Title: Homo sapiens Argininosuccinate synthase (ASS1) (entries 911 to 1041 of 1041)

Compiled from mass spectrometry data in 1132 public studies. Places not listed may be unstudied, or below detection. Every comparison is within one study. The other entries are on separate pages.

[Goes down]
human iPSC-derived NGN2-induced glial-free excitatory neurons (igNeurons) differentiated from iPSCs; day 21 vs day 15 of differentiation: 2-fold (n=3)
human induced pluripotent stem cells 201B7 vs human dermal fibroblasts HDF1388 in culture; iPSC 201B7 vs parental dermal fibroblasts: 1.7-fold (n=3)
human ChiPS4 induced pluripotent stem cells; ML792 (400 nM, 48 h) vs DMSO vehicle: 1.8-fold (n=4)
small extracellular vesicles from the supernatant of human iPSC-derived astrocytes; JC polyomavirus infection (day 21) vs mock infection: 1.8-fold (n=4)
human iPSC-derived endothelial cells vs human induced pluripotent stem cells; iPSC-derived endothelial cells (day 21) vs undifferentiated iPSCs: 25-fold (n=3)
human NGN3-inducible iPSC-derived neurons (NGN3m line) differentiated in culture; day 5 vs day 3 of doxycycline-induced NGN3 differentiation: 1.9-fold (n=3)
human Ff-I01 iPSCs differentiated into hepatocyte-like cells in 2D culture; day 7 of differentiation vs day 0 iPSCs: 1.4-fold (n=3)
human Ff-I01 iPSCs differentiated into hepatocyte-like cells in 2D culture; day 9 of differentiation vs day 0 iPSCs: 2.6-fold (n=3)
human Ff-I01 iPSCs differentiated into hepatocyte-like cells in 2D culture; day 11 of differentiation vs day 0 iPSCs: 3.1-fold (n=3)
adjacent non-tumour kidney tissue from patients with chromophobe renal cell carcinoma; chromophobe renal cell carcinoma tumour vs adjacent healthy kidney tissue: 130-fold (n=10)
kidney organoids differentiated from human induced pluripotent stem cells; day 34 vs day 22 of differentiation: 3.4-fold (n=3)
liver tissue from patients with hepatocellular carcinoma; hepatocellular carcinoma tumor vs adjacent non-tumor tissue: 8-fold (n=124)
liver tissue of hepatocellular carcinoma patients; hepatocellular carcinoma tumor vs matched adjacent non-tumor tissue: 4.7-fold (n=8)
formalin-fixed paraffin-embedded liver tissue from patients with hepatocellular carcinoma; lymphocyte-rich hepatocellular carcinoma vs adjacent normal tissue: 3.3-fold (n=13)
immune cell-depleted cell pellets (tumor, hepatocyte and stromal cells) from liver tissue of patients with hepatocellular carcinoma; hepatocellular carcinoma tumor vs adjacent non-tumorous liver: 4.9-fold (n=29)
RIPA-soluble protein fraction of human liver tissue; severe alcohol-related hepatitis vs healthy liver: 2.8-fold (n=11)
RIPA-soluble protein fraction of human liver tissue; severe alcohol-related hepatitis vs alcohol-related cirrhosis: 2.6-fold (n=12)
RIPA-insoluble protein fraction of human liver tissue; severe alcohol-related hepatitis vs healthy liver: 1.6-fold (n=11)
RIPA-insoluble protein fraction of human liver tissue; severe alcohol-related hepatitis vs alcohol-related cirrhosis: 2.7-fold (n=11)
human LNCaP prostate cancer cells vs human RWPE-1 benign prostate epithelial cells; LNCaP prostate cancer cells vs benign RWPE-1 cells, both in MEM: 24-fold (n=3)
human LUHMES cells differentiated towards neurons in culture; day 15 of differentiation vs day 0, wild type: 16-fold (n=3)
early-stage non-small cell lung cancer tumours; squamous cell carcinoma vs adenocarcinoma: 1.3-fold (n=32)
primary non-small cell lung tumours from patients; squamous cell carcinoma vs adenocarcinoma: 2.2-fold (n=24)
human MCF10A cells; TGF-β1 (10 days) vs untreated: 3.8-fold (n=2)
human MCF-7 breast cancer cells FACS-sorted from 3D spheroids; co-culture with neural progenitor cells vs spheroids alone: 2.3-fold (n=4)
human MCF7 breast cancer cells; long-term estrogen-deprived (LTED) vs parental, both serum-starved and unstimulated: 4.6-fold (n=3)
human MCF7 breast cancer cells; tamoxifen-resistant (TAMR) vs parental, both serum-starved and unstimulated: 15-fold (n=3)
human MCF7 breast cancer cells; long-term estrogen-deprived (LTED) cells in their own estrogen-free medium vs parental cells in normal medium: 3.9-fold (n=3)
human MCF7 breast cancer cells; tamoxifen-resistant (TAMR) cells with 4-hydroxytamoxifen vs parental cells in normal medium: 25-fold (n=3)
human MCF7 breast cancer cells; long-term estrogen deprivation vs parental regular medium: 4.6-fold (n=3)
human MDA-MB-231 breast cancer cells vs human MCF-10A breast epithelial cells; MDA-MB-231 triple-negative breast cancer cells vs non-tumorigenic MCF-10A cells: 77-fold (n=9)
human MDA-MB-231 triple-negative breast cancer cells; radioresistant vs parental (radiosensitive): 2.7-fold (n=3)
human MKL-1 Merkel cell carcinoma cells; TA shRNA knockdown vs wild type (10 days): 1.9-fold (n=3)
human NB1 neuroblastoma cells; ALKAL2 with lorlatinib vs ALKAL2 alone, 24 h: 1.7-fold (n=2)
neural progenitor cells differentiated from human induced pluripotent stem cells vs human induced pluripotent stem cells; neural progenitor cells vs pluripotent stem cells: 10-fold (n=6)
3D neural stem cell spheroids derived from human SBAD2 iPSCs by neural induction vs human SBAD2 induced pluripotent stem cells; day 21 neural stem cells vs day 0 iPSCs: quantified only in hiPSC D0 (n=5)
human neuroblastoma cells; CREB knockdown vs control: 2.1-fold (n=3)
human OV231 ovarian cancer cells; wheldone (1 µM, 24 h) vs DMSO: 2.7-fold (n=3)
formalin-fixed paraffin-embedded pancreas tissue from people; pancreatoblastoma vs normal: 3.9-fold (n=9)
human PC3 prostate cancer cells vs human RWPE-1 benign prostate epithelial cells; PC3 prostate cancer cells vs benign RWPE-1 cells, both in MEM: 25-fold (n=3)
neurons differentiated from human pluripotent stem cells; fragile X syndrome vs control: 3.2-fold (n=4)
human PSN1 pancreatic cancer cells; JNJ-64619178 plus indisulam (96 h) vs DMSO: 2-fold (n=8)
human ReNcell neural stem cells differentiated into neurons; day 18 vs day 0 of neuronal induction, 2D culture: 1.4-fold (n=2)
human ReNcell neural stem cells differentiated into neurons; day 8 vs day 0 of neuronal induction, 3D culture: 1.4-fold (n=2)
human ReNcell neural stem cells differentiated into neurons; day 18 vs day 0 of neuronal induction, 3D culture: 1.6-fold (n=2)
right ventricular myocardium of human hearts; HFrEF without right ventricular dysfunction vs non-failing donor hearts: 1.5-fold (n=10)
human SH-SY5Y neuroblastoma cells; differentiation for 10 days vs undifferentiated, wild type: 1.9-fold (n=3)
full-thickness skin biopsies from leg wounds of healthy older adults; 7 days after wounding vs 1 day after wounding: 1.6-fold (n=14)
human pluripotent stem cells differentiating into cerebral organoids; 4 days vs 0 min of differentiation: 2.2-fold (n=4)
human pluripotent stem cells differentiating into cerebral organoids; 8 days vs 0 min of differentiation: 2.9-fold (n=4)
human SW620 colorectal adenocarcinoma cells expressing HLA-A*03:01; chemotherapy vs DMSO: 1.7-fold (n=3)
human wild-type THP-1 cells; PMA (24 h) vs untreated: 1.5-fold (n=4)
PMA-differentiated human THP-1 macrophages vs human THP-1 cells; PMA-differentiated M0 macrophages vs undifferentiated THP-1 monocytes: 1.5-fold (n=3)
human naive pluripotent stem cells differentiated in 2D culture toward trophectoderm; 2% DMSO vs N2B27 medium without DMSO: 2.1-fold
human U1 promonocytic cells latently infected with HIV-1; prostratin vs untreated: 1.5-fold (n=3)
human U251 glioblastoma cells under continuous temozolomide treatment; temozolomide for 21 days vs untreated: 1.7-fold (n=5)
urine of adult people; CKD stage 5 vs CKD stage 1: 2.4-fold (n=9)
urine of people in living kidney transplantation; recipients 4 weeks after transplantation vs donors before transplantation: 2.1-fold (n=23)
urine of people in living kidney transplantation; recipients 1 year after transplantation vs donors before transplantation: 2-fold (n=4)
uterine fibroid tissue from women undergoing surgery vs uterine myometrium tissue from women undergoing surgery for uterine fibroids; fibroid vs myometrium: 1.4-fold (n=39)
tissue-engineered human veins; reconditioning with whole blood vs decellularized: 1.7-fold (n=15)
visceral abdominal adipose tissue of adults; severe obesity vs non-obese controls: 1.5-fold (n=16)
human WaGa Merkel cell carcinoma cells; TA shRNA knockdown vs no knockdown, both with doxycycline for 9 days: 1.7-fold (n=3)

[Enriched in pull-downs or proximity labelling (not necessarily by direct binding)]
human cerebrospinal fluid peptides in the flow-through of mixed-mode anion exchange glycopeptide enrichment; nanoparticle set A enrichment vs no nanoparticles: quantified only in Nanoparticle A (n=2)
human cerebrospinal fluid peptides in the flow-through of mixed-mode anion exchange glycopeptide enrichment; nanoparticle set B enrichment vs no nanoparticles: quantified only in Nanoparticle B (n=2)
streptavidin pull-downs from human cultured cells expressing BirA*-Flag fusions; PHB2-BirA*-Flag pull-down vs BirA*-Flag alone: 4-fold (n=3)
BioID proximity-labeling pull-downs from human Flp-In T-REx 293 cells; BirA-ADAR1 p110 vs BirA-GFP, both poly(I:C) treated: quantified only in p110 poly(I:C) (n=3)
streptavidin pull-downs of biotinylated proteins from human T-REx Flp-In HEK293 cells expressing Flag-miniTurbo; miniTurbo-NEDD4-1 proximity labeling vs miniTurbo alone: 3-fold (n=2)
streptavidin pull-downs of biotinylated proteins from human HEK293 Flp-In T-REx cells expressing FLAG-TurboID constructs; RNPS1 RRM-TurboID vs NLS-TurboID control: quantified only in RNPS1 RRM (n=4)
APEX2 proximity-labelling streptavidin pull-downs from human HEK293 Flp-In T-REx cells; APEX2-ULK1 vs APEX2 alone, both with FIP200 siRNA: 2.4-fold (n=3)
streptavidin pull-downs of APEX2-biotinylated proteins from human HEK293T cells; lysosomal APEX2 (LAMP1) vs cytosolic APEX2 (NES): 2.5-fold (n=3)
streptavidin pull-downs of biotinylated proteins from human HEK293 T-REx cells expressing miniTurboID-V5; PRICKLE2 miniTurboID vs miniTurboID alone: 3.1-fold (n=5)
streptavidin pull-downs of biotinylated proteins from human HEK293 T-REx cells expressing miniTurboID-V5; PRICKLE3 miniTurboID vs miniTurboID alone: 3.8-fold (n=5)
anti-ERα RIME pull-downs from human HepG2 cells stably expressing wild-type ERα vs IgG control RIME pull-downs from human HepG2 cells stably expressing ERα; ERα pull-down vs IgG control, wild-type ERα vehicle: quantified only in WT vehicle (n=2)
affinity purifications from immortalized normal human astrocytes; CCDC88A-ALK pull-down vs empty vector pull-down: 3.3-fold (n=3)
affinity purifications from immortalized normal human astrocytes; PPP1CB-ALK pull-down vs empty vector pull-down: 2.2-fold (n=3)
RNA-binding protein pull-downs from human Jurkat T cells co-incubated with EVs from RBE cells; EV RNA-tagged pull-down vs control, 1 h co-incubation: 3-fold (n=3)
anti-AATF immunoprecipitates from human KMS-27 multiple myeloma cells vs anti-IgG immunoprecipitates from human KMS-27 multiple myeloma cells; AATF pull-down vs normal IgG control: quantified only in AATF IP (n=4)
human L3.6pl pancreatic cancer cells; 3D spheroids (tumor-initiating cell enriched) vs 2D culture: 1.9-fold (n=2)
human L3.6sl pancreatic cancer cells; 3D spheroids (tumor-initiating cell enriched) vs 2D culture: 1.5-fold (n=2)
RIME pull-downs from human MCF-7 cells; ERα pull-down vs IgG, both DMSO-treated: quantified only in ER DMSO (n=4)
RIME pull-downs from human MCF-7 cells; ERα pull-down vs IgG, both dTRIM24-treated: quantified only in ER dTRIM24 (n=4)
RIME pull-downs from human MCF7 cells; anti-ER pull-down vs rabbit IgG, both Nutlin-treated: quantified only in ER Nutlin (n=4)
primary high-grade serous ovarian cancer cells derived from patient ascites and cultured ex vivo; 3D spheres enriched for cancer stem cells vs adherent 2D culture: 2.2-fold (n=10)
streptavidin pull-downs of biotinylated proteins from human U87-MG cells expressing doxycycline-induced MX2 constructs with TurboID; MX2-TurboID fusion vs TurboID released from MX2 (T2A control), no interferon: 2.1-fold (n=4)

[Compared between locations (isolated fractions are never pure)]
Homo sapiens; embryonal carcinoma cells vs foreskin fibroblasts: 1.6-fold lower (n=3)
Homo sapiens A549 cells; late vs early endosomes, infected without amphotericin B: 1.9-fold higher (n=3)
Homo sapiens; primary adipocytes vs stromal vascular fraction: 5.8-fold higher (n=7)
Homo sapiens ascites; EV-rich SEC fraction vs bulk protein SEC fraction: 10-fold higher (n=12)
cortical brain tissue of healthy adult humans; isolated cerebral vessels vs bulk cortical tissue: 2.3-fold lower (n=4)
Homo sapiens; cultured fibroblasts vs cultured keratinocytes: 6.2-fold higher (n=5)
conditioned medium of human DiFi colorectal cancer cells; supermeres vs extracellular vesicle pellet, 2D culture: 3.3-fold lower (n=3)
Homo sapiens; embryonic stem cells vs foreskin fibroblasts: 2.2-fold lower (n=3)
laser-microdissected epithelial cells from human fallopian tube lesions and high-grade serous carcinoma; FOXJ1-positive vs FOXJ1-negative epithelium: 3.8-fold lower (n=25)
Homo sapiens; fibroblasts vs iPSCs: 2.3-fold higher (n=3)
Homo sapiens foreskin fibroblasts; nuclear vs cytoplasmic fraction, mock-infected: 7.9-fold lower (n=3)
Homo sapiens; tumor cell regions vs cancer-associated fibroblast regions: 15-fold higher (n=3)
FFPE IDH-wild-type glioblastoma tissue sections; yellow vs red HAVOC partition: quantified only in yellow partition (n=3)
Homo sapiens; HCT116 vs HCT15 cells, both with BSA vehicle: 2.1-fold lower (n=6)
Homo sapiens HEK293F cells; nuclear fraction vs cytoplasmic fraction: quantified only in cytoplasm input (n=4)
Homo sapiens; hepatic stellate cells vs hepatocytes: 82-fold lower (n=3)
Homo sapiens; HepG2 cells vs PH5CH hepatocytes: 4.5-fold higher (n=3)
Homo sapiens; HLE cells vs PH5CH hepatocytes: 5.7-fold lower (n=3)
Homo sapiens; HT-29 cells vs iPSCs: 2.5-fold lower (n=3)
Homo sapiens; HUVECs vs iPSCs: quantified only in iPSC (n=3)
Homo sapiens; hiPS cells vs HEK293 cells, both carrying inducible KRAB-dCas9: 46-fold higher (n=3)
Homo sapiens iPSC-derived cortical neurons; neurites vs somata, wild-type ZNF804A: 1.5-fold higher (n=5)
Homo sapiens; KURAMOCHI vs OVSAHO cells: 2-fold higher (n=6)
Homo sapiens; KURAMOCHI vs NIHOVCAR3 cells: 2-fold higher (n=6)
Homo sapiens; KURAMOCHI vs CAOV3 cells: 3.5-fold higher (n=6)
Homo sapiens; liver sinusoidal endothelial cells vs hepatocytes: quantified only in Hepatocytes (n=3)
extracellular vesicles from human MDA-MB-231 breast cancer cells; MoVes vs small EVs: 2.5-fold lower (n=3)
Homo sapiens; islets vs exocrine tissue, non-pregnant: 2.1-fold lower (n=6)
Homo sapiens; stroma vs tumor epithelium: 8.2-fold lower (n=15)
Homo sapiens; RKO cells vs iPSCs: 4.8-fold lower (n=3)
Homo sapiens cell surface; RS4;11 B-ALL cells vs EBV B lymphoblastoid cells: 12-fold higher (n=3)
Homo sapiens; SCC-25 cells vs HSC-6 cells: 2.5-fold lower (n=3)
Homo sapiens skeletal muscle; type II vs type I fibers, before training: 4.1-fold lower (n=12)
Homo sapiens skeletal muscle; type II vs type I fibers, before training: 2.5-fold lower (n=12)
Homo sapiens; skull vs pelvis: 1.7-fold higher (n=15)
Homo sapiens; skull vs vertebra: 1.7-fold higher (n=15)
human SW480 colorectal cancer cells; small extracellular vesicles vs cell lysate: 4.8-fold higher (n=3)
human SW480 colorectal cancer cells; large extracellular vesicles vs cell lysate: 6.8-fold higher (n=3)
human SW480 colorectal cancer cells; small membrane-bound remnants vs cell lysate: 10-fold higher (n=3)
human SW620 colorectal cancer cells; large extracellular vesicles vs cell lysate: 4.5-fold higher (n=3)
human SW620 colorectal cancer cells; small membrane-bound remnants vs cell lysate: 5-fold higher (n=3)
Homo sapiens; fibroblast-like synoviocytes vs mesenchymal stromal cells: 2.1-fold lower (n=5)
Homo sapiens; whole adipose tissue vs stromal vascular fraction: 3.1-fold higher (n=7)
laser-microdissected formalin-fixed post-mortem human brain tissue; white matter vs cortex in control brain: 2-fold higher (n=3)

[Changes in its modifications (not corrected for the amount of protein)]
T219 phosphorylation (P00966): human MCF7 breast cancer cells; long-term estrogen-deprived (LTED) vs parental, both serum-starved and unstimulated: 7.8-fold lower (n=3)
T219 phosphorylation (P00966): human MCF7 breast cancer cells; tamoxifen-resistant (TAMR) vs parental, both serum-starved and unstimulated: 22-fold lower (n=3)